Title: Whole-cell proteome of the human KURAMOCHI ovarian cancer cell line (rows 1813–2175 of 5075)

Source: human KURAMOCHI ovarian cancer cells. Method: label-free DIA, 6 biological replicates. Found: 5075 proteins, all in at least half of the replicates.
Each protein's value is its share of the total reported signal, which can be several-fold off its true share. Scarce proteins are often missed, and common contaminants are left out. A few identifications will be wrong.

1813. AP2S1 (AP-2 complex subunit sigma) | 73 ppm
1814. MFGE8 (Lactadherin) | 73 ppm
1815. EXOC4 (Exocyst complex component 4) | 73 ppm
1816. ISOC2 (Isochorismatase domain-containing protein 2) | 73 ppm
1817. CEP170 (Centrosomal protein of 170 kDa) | 73 ppm
1818. PKN2 (Serine/threonine-protein kinase N2) | 73 ppm
1819. ATG3 (Ubiquitin-like-conjugating enzyme ATG3) | 73 ppm
1820. UBE4B (Ubiquitin conjugation factor E4 B) | 73 ppm
1821. CDIPT (CDP-diacylglycerol--inositol 3-phosphatidyltransferase) | 73 ppm
1822. NAGLU (Alpha-N-acetylglucosaminidase) | 72 ppm
1823. ADISSP (Adipose-secreted signaling protein) | 72 ppm
1824. GSPT1/GSPT2 (Eukaryotic peptide chain release factor GTP-binding subunit ERF3A) | 72 ppm
1825. ACOT13 (Acyl-coenzyme A thioesterase 13) | 72 ppm
1826. HSD17B12 (Very-long-chain 3-oxoacyl-CoA reductase) | 72 ppm
1827. VPS45 (Vacuolar protein sorting-associated protein 45) | 72 ppm
1828. RAB3D (Ras-related protein Rab-3D) | 72 ppm
1829. FTSJ3 (pre-rRNA 2'-O-ribose RNA methyltransferase FTSJ3) | 72 ppm
1830. ACBD3 (Golgi resident protein GCP60) | 71 ppm
1831. SEPTIN11 (Septin-11) | 71 ppm
1832. MRPL1 (Large ribosomal subunit protein uL1m) | 71 ppm
1833. HUWE1 (E3 ubiquitin-protein ligase HUWE1) | 71 ppm
1834. UAP1 (UDP-N-acetylhexosamine pyrophosphorylase) | 71 ppm
1835. PAK4 (Serine/threonine-protein kinase PAK 4) | 71 ppm
1836. HIP1R (Huntingtin-interacting protein 1-related protein) | 71 ppm
1837. MUC1 (Mucin-1) | 71 ppm
1838. IFI16 (Gamma-interferon-inducible protein 16) | 71 ppm
1839. DKC1 (H/ACA ribonucleoprotein complex subunit DKC1) | 71 ppm
1840. CDK11B/CDK11A (Cyclin-dependent kinase 11B) | 71 ppm
1841. LCMT1 (Leucine carboxyl methyltransferase 1) | 71 ppm
1842. SPARC (SPARC) | 71 ppm
1843. ASAH1 (Acid ceramidase) | 71 ppm
1844. SEC62 (Translocation protein SEC62) | 71 ppm
1845. EIF2B3 (Translation initiation factor eIF2B subunit gamma) | 71 ppm
1846. NADK2 (NAD kinase 2, mitochondrial) | 71 ppm
1847. SMC2 (Structural maintenance of chromosomes protein 2) | 71 ppm
1848. MRPS6 (Small ribosomal subunit protein bS6m) | 71 ppm
1849. SH3PXD2B (SH3 and PX domain-containing protein 2B) | 70 ppm
1850. RAB5A (Ras-related protein Rab-5A) | 70 ppm
1851. GRPEL1 (GrpE protein homolog 1, mitochondrial) | 70 ppm
1852. EMC1 (ER membrane protein complex subunit 1) | 70 ppm
1853. SCFD1 (Sec1 family domain-containing protein 1) | 70 ppm
1854. HLA-B (HLA class I histocompatibility antigen, B alpha chain) | 70 ppm
1855. DEGS1 (Sphingolipid delta(4)-desaturase DES1) | 70 ppm
1856. DCTN1 (Dynactin subunit 1) | 70 ppm
1857. RAB3GAP1 (Rab3 GTPase-activating protein catalytic subunit) | 70 ppm
1858. SLIT3 (Slit homolog 3 protein) | 70 ppm
1859. MANF (Mesencephalic astrocyte-derived neurotrophic factor) | 70 ppm
1860. DRG2 (Developmentally-regulated GTP-binding protein 2) | 70 ppm
1861. PSME3 (Proteasome activator complex subunit 3) | 70 ppm
1862. RNF114 (E3 ubiquitin-protein ligase RNF114) | 70 ppm
1863. MIX23 (Protein MIX23) | 70 ppm
1864. MRTO4 (mRNA turnover protein 4 homolog) | 70 ppm
1865. SNF8 (Vacuolar-sorting protein SNF8) | 70 ppm
1866. CLU (Clusterin) | 70 ppm
1867. APPL1 (DCC-interacting protein 13-alpha) | 69 ppm
1868. RFC4 (Replication factor C subunit 4) | 69 ppm
1869. USP11 (Ubiquitin carboxyl-terminal hydrolase 11) | 69 ppm
1870. BST2 (Bone marrow stromal antigen 2) | 69 ppm
1871. POLR2B (DNA-directed RNA polymerase II subunit RPB2) | 69 ppm
1872. KPNA2 (Importin subunit alpha-1) | 69 ppm
1873. ATP6V1B1/ATP6V1B2 (V-type proton ATPase subunit B, kidney isoform) | 69 ppm
1874. PLCG1 (1-phosphatidylinositol 4,5-bisphosphate phosphodiesterase gamma-1) | 69 ppm
1875. AARS2 (Alanine--tRNA ligase, mitochondrial) | 69 ppm
1876. DDI2 (Protein DDI1 homolog 2) | 69 ppm
1877. PLEKHA6 (Pleckstrin homology domain-containing family A member 6) | 69 ppm
1878. PNPLA6 (Patatin-like phospholipase domain-containing protein 6) | 69 ppm
1879. ARMC10 (Armadillo repeat-containing protein 10) | 69 ppm
1880. TMT1A (Thiol S-methyltransferase TMT1A) | 68 ppm
1881. IRF3 (Interferon regulatory factor 3) | 68 ppm
1882. ZHX2 (Zinc fingers and homeoboxes protein 2) | 68 ppm
1883. PPIG (Peptidyl-prolyl cis-trans isomerase G) | 68 ppm
1884. MRPL22 (Large ribosomal subunit protein uL22m) | 68 ppm
1885. TRAF6 (TNF receptor-associated factor 6) | 68 ppm, seen in 4 of 6
1886. SHC1 (SHC-transforming protein 1) | 68 ppm
1887. CARS2 (Probable cysteine--tRNA ligase, mitochondrial) | 68 ppm
1888. SMARCE1 (SWI/SNF-related matrix-associated actin-dependent regulator of chromatin subfamily E member 1) | 68 ppm
1889. NCBP2 (Nuclear cap-binding protein subunit 2) | 68 ppm
1890. FAH (Fumarylacetoacetase) | 68 ppm
1891. TXNRD2 (Thioredoxin reductase 2, mitochondrial) | 68 ppm
1892. MCFD2 (Multiple coagulation factor deficiency protein 2) | 67 ppm
1893. ROCK2 (Rho-associated protein kinase 2) | 67 ppm
1894. ME1 (NADP-dependent malic enzyme) | 67 ppm
1895. OSTF1 (Osteoclast-stimulating factor 1) | 67 ppm
1896. PARVA (Alpha-parvin) | 67 ppm
1897. GSTM1/GSTM2/GSTM4 (Glutathione S-transferase Mu 1) | 67 ppm
1898. TBCE (Tubulin-specific chaperone E) | 67 ppm
1899. NPR3 (Atrial natriuretic peptide receptor 3) | 67 ppm
1900. NQO1 (NAD(P)H dehydrogenase [quinone] 1) | 67 ppm
1901. GGPS1 (Geranylgeranyl pyrophosphate synthase) | 67 ppm
1902. NDUFS3 (NADH dehydrogenase [ubiquinone] iron-sulfur protein 3, mitochondrial) | 67 ppm
1903. CD46 (Membrane cofactor protein) | 67 ppm
1904. BAZ1B (Tyrosine-protein kinase BAZ1B) | 67 ppm
1905. RAVER1 (Ribonucleoprotein PTB-binding 1) | 67 ppm
1906. CASP3 (Caspase-3) | 67 ppm
1907. RRM1 (Ribonucleoside-diphosphate reductase large subunit) | 67 ppm
1908. HMOX2 (Heme oxygenase 2) | 67 ppm
1909. ACTBL2 (Beta-actin-like protein 2) | 67 ppm
1910. CCAR1 (Cell division cycle and apoptosis regulator protein 1) | 67 ppm
1911. PRKRA (Interferon-inducible double-stranded RNA-dependent protein kinase activator A) | 67 ppm
1912. CHCHD2 (Coiled-coil-helix-coiled-coil-helix domain-containing protein 2) | 67 ppm
1913. DDX23 (Probable ATP-dependent RNA helicase DDX23) | 67 ppm
1914. MRPS2 (Small ribosomal subunit protein uS2m) | 67 ppm
1915. OSGEP (tRNA N6-adenosine threonylcarbamoyltransferase) | 67 ppm
1916. MFN1 (Mitofusin-1) | 66 ppm
1917. EIF1AX (Eukaryotic translation initiation factor 1A, X-chromosomal) | 66 ppm
1918. PSMG1 (Proteasome assembly chaperone 1) | 66 ppm
1919. PSMD10 (26S proteasome non-ATPase regulatory subunit 10) | 66 ppm, seen in 4 of 6
1920. EIF2B5 (Translation initiation factor eIF2B subunit epsilon) | 66 ppm
1921. AGO2 (Protein argonaute-2) | 66 ppm
1922. SF3A3 (Splicing factor 3A subunit 3) | 66 ppm
1923. MRPL11 (Large ribosomal subunit protein uL11m) | 66 ppm
1924. STXBP3 (Syntaxin-binding protein 3) | 66 ppm
1925. ATP6V1C1 (V-type proton ATPase subunit C 1) | 66 ppm
1926. PSME4 (Proteasome activator complex subunit 4) | 66 ppm
1927. DNAJB6 (DnaJ homolog subfamily B member 6) | 66 ppm
1928. PLCB3 (1-phosphatidylinositol 4,5-bisphosphate phosphodiesterase beta-3) | 66 ppm
1929. ERO1A (ERO1-like protein alpha) | 66 ppm
1930. SEC63 (Translocation protein SEC63 homolog) | 66 ppm
1931. CEBPZ (CCAAT/enhancer-binding protein zeta) | 66 ppm
1932. COL26A1 (Collagen alpha-1(XXVI) chain) | 66 ppm
1933. TMPO (Lamina-associated polypeptide 2, isoform alpha) | 65 ppm
1934. NFIB (Nuclear factor 1 B-type) | 65 ppm
1935. CP (Ceruloplasmin) | 65 ppm
1936. PRMT6 (Protein arginine N-methyltransferase 6) | 65 ppm, seen in 4 of 6
1937. REEP5 (Receptor expression-enhancing protein 5) | 65 ppm
1938. NPLOC4 (Nuclear protein localization protein 4 homolog) | 65 ppm
1939. PARP14 (Protein mono-ADP-ribosyltransferase PARP14) | 65 ppm
1940. ALG5 (Dolichyl-phosphate beta-glucosyltransferase) | 65 ppm
1941. ARHGAP35 (Rho GTPase-activating protein 35) | 65 ppm
1942. MRPL49 (Large ribosomal subunit protein mL49) | 65 ppm
1943. CNOT10 (CCR4-NOT transcription complex subunit 10) | 65 ppm
1944. TIPRL (TIP41-like protein) | 65 ppm
1945. FAHD2A (Oxaloacetate tautomerase FAHD2A, mitochondrial) | 65 ppm
1946. NLE1 (Notchless protein homolog 1) | 65 ppm
1947. SAR1B (Small COPII coat GTPase SAR1B) | 65 ppm
1948. SUMF2 (Inactive C-alpha-formylglycine-generating enzyme 2) | 65 ppm
1949. GRWD1 (Glutamate-rich WD repeat-containing protein 1) | 65 ppm
1950. ABCF2 (ATP-binding cassette sub-family F member 2) | 65 ppm
1951. PROCR (Endothelial protein C receptor) | 65 ppm
1952. COPG2 (Coatomer subunit gamma-2) | 65 ppm
1953. TRA2B (Transformer-2 protein homolog beta) | 65 ppm
1954. GPD1L (Glycerol-3-phosphate dehydrogenase 1-like protein) | 65 ppm
1955. RRP9 (U3 small nucleolar RNA-interacting protein 2) | 65 ppm
1956. PPP4C (Serine/threonine-protein phosphatase 4 catalytic subunit) | 64 ppm
1957. BTF3L4 (Transcription factor BTF3 homolog 4) | 64 ppm
1958. TP53BP2 (Apoptosis-stimulating of p53 protein 2) | 64 ppm
1959. PABPN1 (Polyadenylate-binding protein 2) | 64 ppm
1960. NECTIN2 (Nectin-2) | 64 ppm
1961. PVR (Poliovirus receptor) | 64 ppm
1962. CASP6 (Caspase-6) | 64 ppm
1963. CD151 (CD151 antigen) | 64 ppm
1964. ZNF326 (DBIRD complex subunit ZNF326) | 64 ppm
1965. ACSF2 (Medium-chain acyl-CoA ligase ACSF2, mitochondrial) | 64 ppm
1966. CLASP1 (CLIP-associating protein 1) | 64 ppm
1967. SNX1 (Sorting nexin-1) | 64 ppm
1968. PEX19 (Peroxisomal biogenesis factor 19) | 64 ppm
1969. ECI2 (Enoyl-CoA delta isomerase 2) | 64 ppm
1970. NAGA (Alpha-N-acetylgalactosaminidase) | 64 ppm
1971. HERC4 (Probable E3 ubiquitin-protein ligase HERC4) | 63 ppm
1972. RUSF1 (RUS family member 1) | 63 ppm
1973. MRPL27 (Large ribosomal subunit protein bL27m) | 63 ppm
1974. FXR1 (RNA-binding protein FXR1) | 63 ppm
1975. VPS16 (Vacuolar protein sorting-associated protein 16 homolog) | 63 ppm
1976. OGT (UDP-N-acetylglucosamine--peptide N-acetylglucosaminyltransferase 110 kDa subunit) | 63 ppm
1977. DNAJB1 (DnaJ homolog subfamily B member 1) | 63 ppm
1978. MRPS16 (Small ribosomal subunit protein bS16m) | 63 ppm
1979. TAF6L (TAF6-like RNA polymerase II p300/CBP-associated factor-associated factor 65 kDa subunit 6L) | 63 ppm
1980. SOD2 (Superoxide dismutase [Mn], mitochondrial) | 63 ppm
1981. CPSF1 (Cleavage and polyadenylation specificity factor subunit 1) | 63 ppm
1982. EHD2 (EH domain-containing protein 2) | 63 ppm
1983. LRPAP1 (Alpha-2-macroglobulin receptor-associated protein) | 63 ppm
1984. SLC30A7 (Zinc transporter 7) | 63 ppm
1985. LLGL1 (Lethal(2) giant larvae protein homolog 1) | 63 ppm
1986. SNX4 (Sorting nexin-4) | 63 ppm
1987. PGM2L1 (Glucose 1,6-bisphosphate synthase) | 63 ppm
1988. STK24 (Serine/threonine-protein kinase 24) | 63 ppm
1989. TBCC (Tubulin-specific chaperone C) | 63 ppm
1990. CIAPIN1 (Anamorsin) | 63 ppm
1991. RMDN1 (Regulator of microtubule dynamics protein 1) | 63 ppm
1992. TIMM44 (Mitochondrial import inner membrane translocase subunit TIM44) | 63 ppm
1993. GNA11 (Guanine nucleotide-binding protein subunit alpha-11) | 63 ppm
1994. CTPS2 (CTP synthase 2) | 63 ppm
1995. THNSL1 (Threonine synthase-like 1) | 63 ppm
1996. POFUT1 (GDP-fucose protein O-fucosyltransferase 1) | 63 ppm
1997. ATP6V1H (V-type proton ATPase subunit H) | 62 ppm
1998. KCT2 (Keratinocyte-associated transmembrane protein 2) | 62 ppm
1999. MRPS28 (Small ribosomal subunit protein bS1m) | 62 ppm
2000. PITPNM1 (Membrane-associated phosphatidylinositol transfer protein 1) | 62 ppm
2001. PEF1 (Peflin) | 62 ppm
2002. HEBP1 (Heme-binding protein 1) | 62 ppm
2003. POLDIP2 (Polymerase delta-interacting protein 2) | 62 ppm
2004. OSBP2 (Oxysterol-binding protein 2) | 62 ppm, seen in 5 of 6
2005. TMEM11 (Transmembrane protein 11, mitochondrial) | 62 ppm
2006. PLPP3 (Phospholipid phosphatase 3) | 62 ppm
2007. SNRPGP15/SNRPG (Putative small nuclear ribonucleoprotein G-like protein 15) | 62 ppm
2008. STOM (Stomatin) | 62 ppm
2009. ACSS2 (Acetyl-coenzyme A synthetase, cytoplasmic) | 62 ppm
2010. ACOX1 (Peroxisomal acyl-coenzyme A oxidase 1) | 62 ppm
2011. PAAF1 (Proteasomal ATPase-associated factor 1) | 62 ppm
2012. SUMO1 (Small ubiquitin-related modifier 1) | 62 ppm
2013. NUP133 (Nuclear pore complex protein Nup133) | 62 ppm
2014. SRP68 (Signal recognition particle subunit SRP68) | 62 ppm
2015. MRPS22 (Small ribosomal subunit protein mS22) | 62 ppm
2016. PTCD3 (Small ribosomal subunit protein mS39) | 62 ppm
2017. NUP210 (Nuclear pore membrane glycoprotein 210) | 62 ppm
2018. FDFT1 (Squalene synthase) | 62 ppm
2019. IQGAP2 (Ras GTPase-activating-like protein IQGAP2) | 62 ppm
2020. EIF2B1 (Translation initiation factor eIF2B subunit alpha) | 62 ppm
2021. COL4A2 (Collagen alpha-2(IV) chain) | 62 ppm
2022. HEXA (Beta-hexosaminidase subunit alpha) | 62 ppm
2023. MAGED2 (Melanoma-associated antigen D2) | 62 ppm
2024. VPS29 (Vacuolar protein sorting-associated protein 29) | 62 ppm
2025. POLR2A (DNA-directed RNA polymerase II subunit RPB1) | 61 ppm
2026. YTHDF2 (YTH domain-containing family protein 2) | 61 ppm
2027. TSG101 (Tumor susceptibility gene 101 protein) | 61 ppm
2028. STX5 (Syntaxin-5) | 61 ppm
2029. MTOR (Serine/threonine-protein kinase mTOR) | 61 ppm
2030. CFAP20 (Cilia- and flagella-associated protein 20) | 61 ppm
2031. PAWR (PRKC apoptosis WT1 regulator protein) | 61 ppm
2032. ARF5 (ADP-ribosylation factor 5) | 61 ppm
2033. SNAP23 (Synaptosomal-associated protein 23) | 61 ppm
2034. NUP188 (Nucleoporin NUP188) | 61 ppm
2035. PBRM1 (Protein polybromo-1) | 61 ppm
2036. LSM6 (U6 snRNA-associated Sm-like protein LSm6) | 61 ppm
2037. ARMC1 (Armadillo repeat-containing protein 1) | 61 ppm
2038. GTF3C4 (General transcription factor 3C polypeptide 4) | 61 ppm
2039. SDF4 (45 kDa calcium-binding protein) | 61 ppm
2040. NMRAL1 (NmrA-like family domain-containing protein 1) | 61 ppm
2041. WDR11 (WD repeat-containing protein 11) | 61 ppm
2042. MGMT (Methylated-DNA--protein-cysteine methyltransferase) | 61 ppm
2043. TBRG4 (FAST kinase domain-containing protein 4) | 61 ppm
2044. CISD2 (CDGSH iron-sulfur domain-containing protein 2) | 61 ppm
2045. PPP6R3 (Serine/threonine-protein phosphatase 6 regulatory subunit 3) | 61 ppm
2046. USP48 (Ubiquitin carboxyl-terminal hydrolase 48) | 61 ppm
2047. ARL6IP1 (ADP-ribosylation factor-like protein 6-interacting protein 1) | 61 ppm
2048. MBOAT7 (Membrane-bound acylglycerophosphatidylinositol O-acyltransferase MBOAT7) | 61 ppm
2049. MFN2 (Mitofusin-2) | 61 ppm
2050. QPCTL (Glutaminyl-peptide cyclotransferase-like protein) | 61 ppm
2051. IFI44 (Interferon-induced protein 44) | 61 ppm
2052. TIAL1 (Nucleolysin TIAR) | 60 ppm
2053. TSFM (Elongation factor Ts, mitochondrial) | 60 ppm
2054. UNC45A (Protein unc-45 homolog A) | 60 ppm
2055. NTPCR (Cancer-related nucleoside-triphosphatase) | 60 ppm
2056. RIDA (2-iminobutanoate/2-iminopropanoate deaminase) | 60 ppm
2057. RFC2 (Replication factor C subunit 2) | 60 ppm
2058. TMED9 (Transmembrane emp24 domain-containing protein 9) | 60 ppm
2059. GTF2F1 (General transcription factor IIF subunit 1) | 60 ppm
2060. KHDRBS3 (KH domain-containing, RNA-binding, signal transduction-associated protein 3) | 60 ppm
2061. ATP2B1 (Plasma membrane calcium-transporting ATPase 1) | 60 ppm
2062. ZFR (Zinc finger RNA-binding protein) | 60 ppm
2063. XPO7 (Exportin-7) | 60 ppm
2064. ZRANB2 (Zinc finger Ran-binding domain-containing protein 2) | 60 ppm
2065. GPX8 (Probable glutathione peroxidase 8) | 60 ppm
2066. GMPR2 (GMP reductase 2) | 60 ppm
2067. TNFAIP2 (Tumor necrosis factor alpha-induced protein 2) | 60 ppm
2068. SFXN3 (Sideroflexin-3) | 60 ppm
2069. MCMBP (Mini-chromosome maintenance complex-binding protein) | 60 ppm
2070. ATP6V1B2 (V-type proton ATPase subunit B, brain isoform) | 60 ppm
2071. TRA2A (Transformer-2 protein homolog alpha) | 60 ppm
2072. NT5C2 (Cytosolic purine 5'-nucleotidase) | 60 ppm
2073. IFITM3 (Interferon-induced transmembrane protein 3) | 60 ppm
2074. STAM2 (Signal transducing adapter molecule 2) | 60 ppm
2075. NDUFAF7 (Protein arginine methyltransferase NDUFAF7, mitochondrial) | 60 ppm
2076. MRPS7 (Small ribosomal subunit protein uS7m) | 59 ppm
2077. SMARCA4 (SWI/SNF-related matrix-associated actin-dependent regulator of chromatin subfamily A member 4) | 59 ppm
2078. TIMM13 (Mitochondrial import inner membrane translocase subunit Tim13) | 59 ppm
2079. SLC35A4 (SLC35A4 upstream open reading frame protein) | 59 ppm
2080. PBK (Lymphokine-activated killer T-cell-originated protein kinase) | 59 ppm
2081. ALDH5A1 (Succinate-semialdehyde dehydrogenase, mitochondrial) | 59 ppm
2082. MTX2 (Metaxin-2) | 59 ppm
2083. KIF21A (Kinesin-like protein KIF21A) | 59 ppm
2084. C11orf68 (UPF0696 protein C11orf68) | 59 ppm
2085. YIPF4 (Protein YIPF4) | 59 ppm
2086. DUT (Deoxyuridine 5'-triphosphate nucleotidohydrolase, mitochondrial) | 59 ppm
2087. MRPL38 (Large ribosomal subunit protein mL38) | 59 ppm
2088. MXRA7 (Matrix-remodeling-associated protein 7) | 59 ppm
2089. MIEN1 (Migration and invasion enhancer 1) | 59 ppm
2090. TNPO3 (Transportin-3) | 59 ppm
2091. SLC37A3 (Sugar phosphate exchanger 3) | 59 ppm
2092. DIS3 (Exosome complex exonuclease RRP44) | 59 ppm
2093. GSTT1 (Glutathione S-transferase theta-1) | 59 ppm
2094. HBS1L (HBS1-like protein) | 59 ppm
2095. NAA50 (N-alpha-acetyltransferase 50) | 59 ppm
2096. PUM1 (Pumilio homolog 1) | 59 ppm
2097. H1-10 (Histone H1.10) | 59 ppm
2098. GOLGA4 (Golgin subfamily A member 4) | 59 ppm
2099. NFKB2 (Nuclear factor NF-kappa-B p100 subunit) | 58 ppm
2100. DNAJC10 (DnaJ homolog subfamily C member 10) | 58 ppm
2101. GIPC1 (PDZ domain-containing protein GIPC1) | 58 ppm
2102. GUK1 (Guanylate kinase) | 58 ppm
2103. PDP1 ([Pyruvate dehydrogenase [acetyl-transferring]]-phosphatase 1, mitochondrial) | 58 ppm
2104. BCKDHB (2-oxoisovalerate dehydrogenase subunit beta, mitochondrial) | 58 ppm
2105. OGFR (Opioid growth factor receptor) | 58 ppm
2106. UFD1 (Ubiquitin recognition factor in ER-associated degradation protein 1) | 58 ppm
2107. SLC25A20 (Mitochondrial carnitine/acylcarnitine carrier protein) | 58 ppm
2108. NDUFS7 (NADH dehydrogenase [ubiquinone] iron-sulfur protein 7, mitochondrial) | 58 ppm
2109. H1-0 (Histone H1.0) | 58 ppm
2110. TARS2 (Threonine--tRNA ligase, mitochondrial) | 58 ppm
2111. NDUFA10 (NADH dehydrogenase [ubiquinone] 1 alpha subcomplex subunit 10, mitochondrial) | 58 ppm
2112. PTDSS1 (Phosphatidylserine synthase 1) | 58 ppm
2113. SCAMP4 (Secretory carrier-associated membrane protein 4) | 58 ppm
2114. NLRP2 (NACHT, LRR and PYD domains-containing protein 2) | 58 ppm
2115. PARD3 (Partitioning defective 3 homolog) | 58 ppm
2116. IVNS1ABP (Influenza virus NS1A-binding protein) | 58 ppm
2117. HEXIM1 (Protein HEXIM1) | 58 ppm
2118. VKORC1L1 (Vitamin K epoxide reductase complex subunit 1-like protein 1) | 58 ppm
2119. PMVK (Phosphomevalonate kinase) | 58 ppm
2120. USP10 (Ubiquitin carboxyl-terminal hydrolase 10) | 57 ppm
2121. CEMIP2 (Cell surface hyaluronidase CEMIP2) | 57 ppm
2122. PSMB8 (Proteasome subunit beta type-8) | 57 ppm
2123. SH3GL1 (Endophilin-A2) | 57 ppm
2124. HIBCH (3-hydroxyisobutyryl-CoA hydrolase, mitochondrial) | 57 ppm
2125. CSTF1 (Cleavage stimulation factor subunit 1) | 57 ppm
2126. SEC24A (Protein transport protein Sec24A) | 57 ppm
2127. PREB (Guanine nucleotide-exchange factor SEC12) | 57 ppm
2128. CD59 (CD59 glycoprotein) | 57 ppm
2129. CDC73 (Parafibromin) | 57 ppm
2130. UBL5 (Ubiquitin-like protein 5) | 57 ppm
2131. RASSF8 (Ras association domain-containing protein 8) | 57 ppm
2132. ACY1 (Aminoacylase-1) | 57 ppm
2133. MCCC1 (Methylcrotonoyl-CoA carboxylase subunit alpha, mitochondrial) | 57 ppm
2134. SNTB1 (Beta-1-syntrophin) | 57 ppm
2135. ACP2 (Lysosomal acid phosphatase) | 57 ppm
2136. MRM3 (rRNA methyltransferase 3, mitochondrial) | 57 ppm
2137. MRPL13 (Large ribosomal subunit protein uL13m) | 57 ppm
2138. SRGAP2 (SLIT-ROBO Rho GTPase-activating protein 2) | 57 ppm
2139. COQ8B (Atypical kinase COQ8B, mitochondrial) | 57 ppm
2140. IMPDH1 (Inosine-5'-monophosphate dehydrogenase 1) | 57 ppm
2141. FUCA1 (Tissue alpha-L-fucosidase) | 57 ppm
2142. IFIT1 (Antiviral innate immune response effector IFIT1) | 56 ppm
2143. AGTRAP (Type-1 angiotensin II receptor-associated protein) | 56 ppm
2144. MRPS17 (Small ribosomal subunit protein uS17m) | 56 ppm
2145. DPF2 (Zinc finger protein ubi-d4) | 56 ppm
2146. FLII (Protein flightless-1 homolog) | 56 ppm
2147. MRPL3 (Large ribosomal subunit protein uL3m) | 56 ppm
2148. SDCBP (Syntenin-1) | 56 ppm
2149. NIT1 (Deaminated glutathione amidase) | 56 ppm
2150. FKBP5 (Peptidyl-prolyl cis-trans isomerase FKBP5) | 56 ppm
2151. RHOT2 (Mitochondrial Rho GTPase 2) | 56 ppm
2152. LMAN2L (VIP36-like protein) | 56 ppm
2153. GSTM4 (Glutathione S-transferase Mu 4) | 56 ppm
2154. PTPRF (Receptor-type tyrosine-protein phosphatase F) | 56 ppm
2155. RFC3 (Replication factor C subunit 3) | 56 ppm
2156. STT3B (Dolichyl-diphosphooligosaccharide--protein glycosyltransferase subunit STT3B) | 56 ppm
2157. CLPTM1L (Lipid scramblase CLPTM1L) | 56 ppm
2158. PPM1G (Protein phosphatase 1G) | 56 ppm
2159. TOP2B (DNA topoisomerase 2-beta) | 56 ppm
2160. CDC42EP1 (Cdc42 effector protein 1) | 56 ppm
2161. HIKESHI (Protein Hikeshi) | 56 ppm
2162. CAV1 (Caveolin-1) | 56 ppm
2163. PCCB (Propionyl-CoA carboxylase beta chain, mitochondrial) | 56 ppm
2164. EIF1B/EIF1 (Eukaryotic translation initiation factor 1b) | 56 ppm
2165. UFL1 (E3 UFM1-protein ligase 1) | 55 ppm
2166. HSBP1 (Heat shock factor-binding protein 1) | 55 ppm
2167. MRPL55 (Large ribosomal subunit protein mL55) | 55 ppm
2168. TCF25 (Ribosome quality control complex subunit TCF25) | 55 ppm
2169. XRN2 (5'-3' exoribonuclease 2) | 55 ppm
2170. ATPAF1 (ATP synthase mitochondrial F1 complex assembly factor 1) | 55 ppm
2171. CMTR1 (Cap-specific mRNA (nucleoside-2'-O-)-methyltransferase 1) | 55 ppm
2172. MAN2B1 (Lysosomal alpha-mannosidase) | 55 ppm
2173. BCL2L1 (Bcl-2-like protein 1) | 55 ppm
2174. EFNB1 (Ephrin-B1) | 55 ppm
2175. DPYSL2 (Dihydropyrimidinase-related protein 2) | 55 ppm